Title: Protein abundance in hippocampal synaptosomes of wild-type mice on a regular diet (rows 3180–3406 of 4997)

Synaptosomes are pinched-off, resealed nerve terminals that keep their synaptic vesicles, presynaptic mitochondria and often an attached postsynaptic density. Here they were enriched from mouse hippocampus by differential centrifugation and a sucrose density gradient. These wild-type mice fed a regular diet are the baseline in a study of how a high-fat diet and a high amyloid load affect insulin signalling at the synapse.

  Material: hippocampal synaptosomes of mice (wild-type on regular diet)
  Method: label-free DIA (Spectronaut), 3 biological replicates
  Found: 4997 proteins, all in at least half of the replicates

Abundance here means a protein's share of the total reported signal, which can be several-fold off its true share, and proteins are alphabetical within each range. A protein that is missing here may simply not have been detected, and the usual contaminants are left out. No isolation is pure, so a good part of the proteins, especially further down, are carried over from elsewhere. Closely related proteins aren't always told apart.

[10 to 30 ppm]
gene	protein_id	description	annotated_in
Aarsd1	Q3THG9	Alanyl-tRNA editing protein Aarsd1	cytoplasm
Abca8b	Q8K440	ABC-type organic anion transporter ABCA8B	cell membrane and basolateral cell membrane
Acads	Q07417	Short-chain specific acyl-CoA dehydrogenase, mitochondrial	mitochondrion
Acy1	Q99JW2	Aminoacylase-1	cytoplasm
Adam15	O88839	Disintegrin and metalloproteinase domain-containing protein 15	endomembrane system and cell junction
Adck5	Q80V03	Uncharacterized aarF domain-containing protein kinase 5	membrane
Agbl4	Q09LZ8	Cytosolic carboxypeptidase 6	cytoplasm and cytosol
Akt1	P31750	RAC-alpha serine/threonine-protein kinase	cytoplasm and nucleus
Akt3	Q9WUA6	RAC-gamma serine/threonine-protein kinase	nucleus and cytoplasm
Ampd3	O08739	AMP deaminase 3	
Ankrd13d	Q6PD24	Ankyrin repeat domain-containing protein 13D	cell membrane and late endosome
Ankrd63	A2ARS0	Ankyrin repeat domain-containing protein 63	
Arf6	P62331	ADP-ribosylation factor 6	cytoplasm and cytosol
Arhgef1	Q61210	Rho guanine nucleotide exchange factor 1	cytoplasm and membrane
Aspscr1	Q8VBT9	Tether containing UBX domain for GLUT4	endomembrane system and endoplasmic reticulum
Atp8a2	P98200	Phospholipid-transporting ATPase IB	membrane and Golgi
Atp9b	P98195	Probable phospholipid-transporting ATPase IIB	Golgi
Bckdhb	Q6P3A8	2-oxoisovalerate dehydrogenase subunit beta, mitochondrial	mitochondrion
Bckdk	O55028	Branched-chain alpha-ketoacid dehydrogenase kinase	mitochondrion
Bltp1	A2AAE1	Bridge-like lipid transfer protein family member 1	cell membrane and endoplasmic reticulum
Bnip3	O55003	BCL2/adenovirus E1B 19 kDa protein-interacting protein 3	mitochondrion
Bola3	Q8CEI1	BolA-like protein 3	mitochondrion
Bri3bp	Q8BXV2	BRI3-binding protein	mitochondrion
Brox	Q8K2Q7	BRO1 domain-containing protein BROX	nucleus
Cables2	Q8K3M5	CDK5 and ABL1 enzyme substrate 2	
Cacnb2	Q8CC27	Voltage-dependent L-type calcium channel subunit beta-2	cell membrane and sarcolemma
Carmil1	Q6EDY6	F-actin-uncapping protein LRRC16A	cytoplasm and cytoskeleton
Carmil3	Q3UFQ8	Capping protein, Arp2/3 and myosin-I linker protein 3	cytoplasm and cell membrane
Cc2d1b	Q8BRN9	Coiled-coil and C2 domain-containing protein 1B	nucleus
Cd38	P56528	ADP-ribosyl cyclase/cyclic ADP-ribose hydrolase 1	membrane
Cdk16	Q04735	Cyclin-dependent kinase 16	cytoplasm and cytoplasmic vesicle
Cdk18	Q04899	Cyclin-dependent kinase 18	
Cers1	P27545	Ceramide synthase 1	endoplasmic reticulum
Chmp1b2	Q9CQD4	Charged multivesicular body protein 1B2	cytoplasm and cytosol
Chmp2a	Q9DB34	Charged multivesicular body protein 2a	late endosome membrane and cytoplasm
Chn1	Q91V57	N-chimaerin	
Clcn2	Q9R0A1	Chloride channel protein 2	cell membrane and myelin membrane
Clmp	Q8R373	CXADR-like membrane protein	cell junction and tight junction
Clns1a	Q61189	Methylosome subunit pICln	cytoplasm and cytosol
Clstn3	Q99JH7	Calsyntenin-3	postsynaptic cell membrane and endoplasmic reticulum
Clvs2	Q8BG92	Clavesin-2	Golgi and early endosome membrane
Cnnm3	Q32NY4	Metal transporter CNNM3	cell membrane
Cnpy3	Q9DAU1	Protein canopy homolog 3	endoplasmic reticulum
Commd2	Q8BXC6	COMM domain-containing protein 2	cytoplasm
Commd3	Q63829	COMM domain-containing protein 3	cytoplasm and nucleus
Copa	Q8CIE6	Coatomer subunit alpha	cytoplasm and Golgi
Copb2	O55029	Coatomer subunit beta'	cytoplasm and cytosol
Cpne9	Q1RLL3	Copine-9	
Cpq	Q9WVJ3	Carboxypeptidase Q	endoplasmic reticulum and Golgi
Cpt1a	P97742	Carnitine O-palmitoyltransferase 1, liver isoform	mitochondrion
Csad	Q9DBE0	Cysteine sulfinic acid decarboxylase	
Csmd1	Q923L3	CUB and sushi domain-containing protein 1	membrane
Ctbp2	P56546	C-terminal-binding protein 2	nucleus and synapse
Cyb5d2	Q5SSH8	Neuferricin	secreted
Cyria	Q8BHZ0	CYFIP-related Rac1 interactor A	membrane
Cystm1	Q8K353	Cysteine-rich and transmembrane domain-containing protein 1	membrane
Daam1	Q8BPM0	Disheveled-associated activator of morphogenesis 1	cytoplasm and cytoskeleton
Dcun1d3	Q8K0V2	DCN1-like protein 3	cell membrane and cytoplasm
Diablo	Q9JIQ3	Diablo IAP-binding mitochondrial protein	mitochondrion and cytoplasm
Diaph1	O08808	Protein diaphanous homolog 1	cell membrane and cell projection
Dnajb12	Q9QYI4	DnaJ homolog subfamily B member 12	endoplasmic reticulum and nucleus
Dnajb14	Q149L6	DnaJ homolog subfamily B member 14	endoplasmic reticulum and nucleus
Dph2	Q9CR25	2-(3-amino-3-carboxypropyl)histidine synthase subunit 2	
Efnb2	P52800	Ephrin-B2	cell membrane and cell junction
Eif2s3y	Q9Z0N2	Eukaryotic translation initiation factor 2 subunit 3, Y-linked	
Eif3h	Q91WK2	Eukaryotic translation initiation factor 3 subunit H	cytoplasm
Eif4g2	Q62448	Eukaryotic translation initiation factor 4 gamma 2	
Erbin	Q80TH2	Erbin	cell junction and hemidesmosome
Erp44	Q9D1Q6	Endoplasmic reticulum resident protein 44	endoplasmic reticulum
Extl2	Q9ES89	Exostosin-like 2	endoplasmic reticulum
Fam168a	Q8BGZ2	Protein FAM168A	
Fbxo7	Q3U7U3	F-box only protein 7	cytoplasm and nucleus
Fhl2	O70433	Four and a half LIM domains protein 2	cytoplasm and nucleus
Fmr1	P35922	Fragile X messenger ribonucleoprotein 1	cytoplasm and cytoplasmic ribonucleoprotein granule
Fry	E9Q8I9	Protein furry homolog	cytoplasm and cytoskeleton
Ftl1	P29391	Ferritin light chain 1	cytoplasm and cytoplasmic vesicle
Fut8	Q9WTS2	Alpha-(1,6)-fucosyltransferase	Golgi
G6pc3	Q6NSQ9	Glucose-6-phosphatase 3	endoplasmic reticulum
Gdpgp1	Q3TLS3	GDP-D-glucose phosphorylase 1	cytoplasm
Gmpr2	Q99L27	GMP reductase 2	
Gnpda1	O88958	Glucosamine-6-phosphate deaminase 1	cytoplasm
Gpaa1	Q9WTK3	GPI-anchor transamidase component GPAA1	endoplasmic reticulum
Gpc5	Q8CAL5	Glypican-5	cell membrane and secreted
Grik5	Q61626	Glutamate receptor ionotropic, kainate 5	cell membrane and postsynaptic cell membrane
Gstk1	Q9DCM2	Glutathione S-transferase kappa 1	mitochondrion
Hcn3	O88705	Potassium/sodium hyperpolarization-activated cyclic nucleotide-gated channel 3	cell membrane
Hdac4	Q6NZM9	Histone deacetylase 4	nucleus and cytoplasm
Hmgcll1	Q8JZS7	3-hydroxy-3-methylglutaryl-CoA lyase, cytoplasmic	cytoplasm and cytosol
Hnrnpab	Q99020	Heterogeneous nuclear ribonucleoprotein A/B	nucleus and cytoplasm
Hspa1l	P16627	Heat shock 70 kDa protein 1-like	
Igsf11	P0C673	Immunoglobulin superfamily member 11	cell membrane
Igsf3	Q6ZQA6	Immunoglobulin superfamily member 3	membrane
Ikbkb	O88351	Inhibitor of nuclear factor kappa-B kinase subunit beta	cytoplasm and nucleus
Jak1	P52332	Tyrosine-protein kinase JAK1	endomembrane system
Jph4	Q80WT0	Junctophilin-4	cell membrane and endoplasmic reticulum
Kcnj9	P48543	G protein-activated inward rectifier potassium channel 3	membrane
Kcnq5	Q9JK45	Potassium voltage-gated channel subfamily KQT member 5	cell membrane
Ktn1	Q61595	Kinectin	endoplasmic reticulum
Lbh	Q9CX60	Protein LBH	nucleus and cytoplasm
Lias	Q99M04	Lipoyl synthase, mitochondrial	mitochondrion
Lman2	Q9DBH5	Vesicular integral-membrane protein VIP36	Golgi
Lmcd1	Q8VEE1	LIM and cysteine-rich domains protein 1	cytoplasm and nucleus
Lrrc40	Q9CRC8	Leucine-rich repeat-containing protein 40	
Lsm3	P62311	U6 snRNA-associated Sm-like protein LSm3	nucleus
Lsm7	Q9CQQ8	U6 snRNA-associated Sm-like protein LSm7	nucleus
Man1a2	P39098	Mannosyl-oligosaccharide 1,2-alpha-mannosidase IB	Golgi
Mapk9	Q9WTU6	Mitogen-activated protein kinase 9	cytoplasm and nucleus
Mark3	Q03141	MAP/microtubule affinity-regulating kinase 3	cell membrane and cell projection
Memo1	Q91VH6	Protein MEMO1	
Mmaa	Q8C7H1	Methylmalonic aciduria type A homolog, mitochondrial	mitochondrion and cytoplasm
Mprip	P97434	Myosin phosphatase Rho-interacting protein	cytoplasm and cytoskeleton
Mrpl13	Q9D1P0	Large ribosomal subunit protein uL13m	mitochondrion
Mrpl19	Q9D338	Large ribosomal subunit protein bL19m	mitochondrion
Mrpl21	Q9D1N9	Large ribosomal subunit protein bL21m	mitochondrion
Mrpl22	Q8BU88	Large ribosomal subunit protein uL22m	mitochondrion
Mrpl39	Q9JKF7	Large ribosomal subunit protein mL39	mitochondrion
Mrpl4	Q9DCU6	Large ribosomal subunit protein uL4m	mitochondrion
Mrpl41	Q9CQN7	Large ribosomal subunit protein mL41	mitochondrion
Mrpl53	Q9D1H8	Large ribosomal subunit protein mL53	mitochondrion
Mrps15	Q9DC71	Small ribosomal subunit protein uS15m	mitochondrion
Mrps17	Q9CQE3	Small ribosomal subunit protein uS17m	mitochondrion
Mrps31	Q61733	Small ribosomal subunit protein mS31	mitochondrion
Mrps35	Q8BJZ4	Small ribosomal subunit protein mS35	mitochondrion
Mrps7	Q80X85	Small ribosomal subunit protein uS7m	mitochondrion
Msi2	Q920Q6	RNA-binding protein Musashi homolog 2	cytoplasm
Msn	P26041	Moesin	cell membrane and cytoplasm
Ndufaf1	Q9CWX2	Complex I intermediate-associated protein 30, mitochondrial	mitochondrion
Nkiras1	Q8CEC5	NF-kappa-B inhibitor-interacting Ras-like protein 1	cytoplasm
Nploc4	P60670	Nuclear protein localization protein 4 homolog	cytoplasm and cytosol
Nt5c3b	Q3UFY7	7-methylguanosine phosphate-specific 5'-nucleotidase	cytoplasm
Nudt5	Q9JKX6	ADP-sugar pyrophosphatase	nucleus
Nyap2	Q8BM65	Neuronal tyrosine-phosphorylated phosphoinositide-3-kinase adapter 2	
Ogfr	Q99PG2	Opioid growth factor receptor	cytoplasm and nucleus
Ogfrl1	Q8VE52	Opioid growth factor receptor-like protein 1	
Osbpl6	Q8BXR9	Oxysterol-binding protein-related protein 6	nucleus and cytoplasm
P2ry12	Q9CPV9	P2Y purinoceptor 12	cell membrane
Paox	Q8C0L6	Peroxisomal N(1)-acetyl-spermine/spermidine oxidase	peroxisome and cytoplasm
Pbdc1	Q9D0B6	Protein PBDC1	
Pcsk1	P63239	Neuroendocrine convertase 1	cytoplasmic vesicle and secretory vesicle
Pde8b	E9Q4S1	High affinity cAMP-specific and IBMX-insensitive 3',5'-cyclic phosphodiesterase 8B	
Pdlim5	Q8CI51	PDZ and LIM domain protein 5	postsynaptic density and presynapse
Pdzd8	B9EJ80	PDZ domain-containing protein 8	endoplasmic reticulum
Phactr3	Q8BYK5	Phosphatase and actin regulator 3	nucleus
Pitpnm3	Q3UHE1	Membrane-associated phosphatidylinositol transfer protein 3	endomembrane system
Plcb3	P51432	1-phosphatidylinositol 4,5-bisphosphate phosphodiesterase beta-3	cytoplasm and membrane
Plcd3	Q8K2J0	1-phosphatidylinositol 4,5-bisphosphate phosphodiesterase delta-3	membrane and cytoplasm
Plekha2	Q9ERS5	Pleckstrin homology domain-containing family A member 2	cytoplasm and cell membrane
Pnp	P23492	Purine nucleoside phosphorylase	cytoplasm
Poglut1	Q8BYB9	Protein O-glucosyltransferase 1	endoplasmic reticulum
Polr2m	Q6P6I6	DNA-directed RNA polymerase II subunit GRINL1A	nucleus
Pomgnt2	Q8BW41	Protein O-linked-mannose beta-1,4-N-acetylglucosaminyltransferase 2	endoplasmic reticulum
Ppp2r5b	Q6PD28	Serine/threonine-protein phosphatase 2A 56 kDa regulatory subunit beta isoform	cytoplasm
Prps2	Q9CS42	Ribose-phosphate pyrophosphokinase 2	
Prrc1	Q3UPH1	Protein PRRC1	Golgi and cytoplasm
Ptgds	O09114	Prostaglandin-H2 D-isomerase	rough endoplasmic reticulum and nucleus
Ptp4a2	O70274	Protein tyrosine phosphatase type IVA 2	cell membrane and early endosome
Ptpn1	P35821	Tyrosine-protein phosphatase non-receptor type 1	endoplasmic reticulum
Ptprr	Q62132	Receptor-type tyrosine-protein phosphatase R	cell membrane and cytoplasm
Rabac1	Q9Z0S9	Prenylated Rab acceptor protein 1	cell membrane and cytoplasm
Rdh13	Q8CEE7	Retinol dehydrogenase 13	mitochondrion
Retreg2	Q6NS82	Reticulophagy regulator 2	endoplasmic reticulum
Rmdn1	Q9DCV4	Regulator of microtubule dynamics protein 1	cytoplasm and cytoskeleton
Rnf7	Q9WTZ1	RING-box protein 2	cytoplasm and nucleus
Rpl18a	P62717	Large ribosomal subunit protein eL20	cytoplasm
Rpl32	P62911	Large ribosomal subunit protein eL32	cytoplasm
Rps15	P62843	Small ribosomal subunit protein uS19	cytoplasm
Rps6ka2	Q9WUT3	Ribosomal protein S6 kinase alpha-2	nucleus and cytoplasm
Rraga	Q80X95	Ras-related GTP-binding protein A	cytoplasm and nucleus
Rrbp1	Q99PL5	Ribosome-binding protein 1	endoplasmic reticulum
Rtn4ip1	Q924D0	NAD(P)H oxidoreductase RTN4IP1, mitochondrial	mitochondrion
Sar1a	P36536	Small COPII coat GTPase SAR1A	endoplasmic reticulum and Golgi
Sardh	Q99LB7	Sarcosine dehydrogenase, mitochondrial	mitochondrion
Scyl2	Q8CFE4	SCY1-like protein 2	cytoplasmic vesicle and clathrin-coated vesicle
Sec11c	Q9D8V7	Signal peptidase complex catalytic subunit SEC11C	endoplasmic reticulum
Sema4d	O09126	Semaphorin-4D	cell membrane
Serinc1	Q9QZI8	Serine incorporator 1	endoplasmic reticulum
Slc22a17	Q9D9E0	Solute carrier family 22 member 17	cell membrane and vacuole
Slc25a16	Q8C0K5	Solute carrier family 25 member 16	mitochondrion
Slc25a24	Q8BMD8	Mitochondrial adenyl nucleotide antiporter SLC25A24	mitochondrion
Slc35b2	Q91ZN5	Adenosine 3'-phospho 5'-phosphosulfate transporter 1	Golgi
Slc39a12	Q5FWH7	Zinc transporter ZIP12	membrane
Slc39a6	Q8C145	Zinc transporter ZIP6	cell membrane and cell projection
Slc39a7	Q31125	Zinc transporter SLC39A7	endoplasmic reticulum and Golgi
Slc6a2	O55192	Sodium-dependent noradrenaline transporter	cell membrane and cell projection
Slc8a3	S4R2P9	Sodium/calcium exchanger 3	cell membrane and perikaryon
Smpdl3b	P58242	Acid sphingomyelinase-like phosphodiesterase 3b	secreted and cell membrane
Sntb1	Q99L88	Beta-1-syntrophin	cell membrane and sarcolemma
Speg	Q62407	Striated muscle-specific serine/threonine-protein kinase	nucleus
Sphkap	Q6NSW3	A-kinase anchor protein SPHKAP	cytoplasm
Spock2	Q9ER58	Testican-2	secreted and extracellular space
Spred2	Q924S7	Sprouty-related, EVH1 domain-containing protein 2	cell membrane and cytoplasmic vesicle
Stambp	Q9CQ26	STAM-binding protein	nucleus and membrane
Taok2	Q6ZQ29	Serine/threonine-protein kinase TAO2	cytoplasmic vesicle membrane and cytoplasm
Tax1bp1	Q3UKC1	Tax1-binding protein 1 homolog	cytoplasm and mitochondrion
Tbc1d5	Q80XQ2	TBC1 domain family member 5	endosome membrane and cytoplasmic vesicle
Tbcd	Q8BYA0	Tubulin-specific chaperone D	cell junction and tight junction
Tbk1	Q9WUN2	Serine/threonine-protein kinase TBK1	cytoplasm
Tex2	Q6ZPJ0	Testis-expressed protein 2	endoplasmic reticulum and nucleus
Timm17b	Q9Z0V7	Mitochondrial import inner membrane translocase subunit Tim17-B	mitochondrion
Timm23	Q9WTQ8	Mitochondrial import inner membrane translocase subunit Tim23	mitochondrion
Tkfc	Q8VC30	Triokinase/FMN cyclase	
Tm9sf2	P58021	Transmembrane 9 superfamily member 2	endosome membrane and Golgi
Tmcc2	Q80W04	Transmembrane and coiled-coil domains protein 2	endoplasmic reticulum
Tmco1	Q921L3	Calcium load-activated calcium channel	endoplasmic reticulum and Golgi
Tmem106b	Q80X71	Transmembrane protein 106B	late endosome membrane and lysosome
Tmem205	Q91XE8	Transmembrane protein 205	membrane
Tmub1	Q9JMG3	Transmembrane and ubiquitin-like domain-containing protein 1	membrane and postsynaptic cell membrane
Tnfrsf21	Q9EPU5	Tumor necrosis factor receptor superfamily member 21	cell membrane
Tnpo3	Q6P2B1	Transportin-3	nucleus and cytoplasm
Trafd1	Q3UDK1	TRAF-type zinc finger domain-containing protein 1	
Trappc10	Q3TLI0	Trafficking protein particle complex subunit 10	Golgi
Trappc2	Q9CQP2	Trafficking protein particle complex subunit 2	cytoplasm and perinuclear region
Trim37	Q6PCX9	E3 ubiquitin-protein ligase TRIM37	chromosome and cytoplasm
Tsc1	Q9EP53	Hamartin	lysosome and cytoplasm
Tsn	Q62348	Translin	cytoplasm and nucleus
Ubash3b	Q8BGG7	Ubiquitin-associated and SH3 domain-containing protein B	cytoplasm and nucleus
Uqcc4	Q6RUT7	Ubiquinol-cytochrome c reductase complex assembly factor 4	mitochondrion
Urod	P70697	Uroporphyrinogen decarboxylase	cytoplasm and cytosol
Usp46	P62069	Ubiquitin carboxyl-terminal hydrolase 46	cytoplasm
Usp47	Q8BY87	Ubiquitin carboxyl-terminal hydrolase 47	cytoplasm
Vps8	Q0P5W1	Vacuolar protein sorting-associated protein 8 homolog	
Wars2	Q9CYK1	Tryptophan--tRNA ligase, mitochondrial	mitochondrion
Washc1	Q8VDD8	WASH complex subunit 1	early endosome membrane and recycling endosome membrane
Wdr26	Q8C6G8	WD repeat-containing protein 26	cytoplasm and nucleus
Wdr41	Q3UDP0	WD repeat-containing protein 41	cytoplasm
Wdr81	Q5ND34	WD repeat-containing protein 81	early endosome membrane and late endosome membrane
Znrd2	P56873	Protein ZNRD2	cytoplasm